**C01B10.3 Endonuclease/exonuclease/phosphatase family protein, Caenorhabditis elegans [Q17543]**

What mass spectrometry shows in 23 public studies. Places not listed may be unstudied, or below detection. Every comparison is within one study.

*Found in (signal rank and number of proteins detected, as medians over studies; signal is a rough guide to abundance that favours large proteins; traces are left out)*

* whole animal | no. 1000 of 4700 (4 studies, 400 to 1200)
* adult worm | no. 730 of 1900 (1 study)
* dauer larva | no. 1000 of 3100 (1 study)
* whole body | no. 1500 of 5100 (7 studies, 460 to 2600)
* whole organism | no. 1500 of 4500 (5 studies, 1300 to 1800)
* young adult | no. 1800 of 5200 (2 studies, 1600 to 2000)
* larva | no. 1900 of 3300 (1 study)

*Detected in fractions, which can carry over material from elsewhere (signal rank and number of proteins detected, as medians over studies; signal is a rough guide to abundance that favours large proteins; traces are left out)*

* whole-animal lysate, soluble fraction | no. 830 of 4000 (1 study)

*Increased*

* single whole adult Caenorhabditis elegans worms; adult day 10 vs adult day 1: 3.1-fold (n=10)
* single whole adult Caenorhabditis elegans worms; adult day 5 vs adult day 1: 3.1-fold (n=11)
* insoluble protein aggregates from Caenorhabditis elegans; day 6 vs day 0, wild type: 2.1-fold (n=3)
* whole adult C. elegans worms; day 15 vs day 1 of adulthood, wild type: 1.7-fold (n=4)
* whole adult Caenorhabditis elegans worms fed E. coli HT115; adult day 12 vs adult day 2, both control RNAi: 1.9-fold (n=5)
* whole 4-day-old adult Caenorhabditis elegans EG1285 unc-47p::GFP GABAergic reporter worms; 200 µg/mL silica nanoparticles vs water mock control: 2-fold (n=6)

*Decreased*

* whole daf-2(e1370) mutant Caenorhabditis elegans larvae; L3 larvae (exiting dauer) vs dauer larvae: 5.8-fold (n=3)
* insoluble fraction of lysate from non-synchronized hsp-17 deletion Caenorhabditis elegans heated at 37 °C; added Hsp16.2 vs no added chaperone: 3-fold (n=4)
* insoluble fraction of lysate from non-synchronized hsp-17 deletion Caenorhabditis elegans heated at 37 °C; added Sip1 vs no added chaperone: 2.9-fold (n=4)